# Neurospora crassa NCU01190 (DUF410 domain-containing protein)

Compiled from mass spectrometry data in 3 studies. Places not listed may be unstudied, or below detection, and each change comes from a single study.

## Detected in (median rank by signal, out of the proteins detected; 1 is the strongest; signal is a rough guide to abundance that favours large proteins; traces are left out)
mycelium: #1000 of 3600 (1 study)
conidia: #1000 of 3600 (1 study)
cultured cells: #1200 of 3200 (2 studies, 1100 to 1200)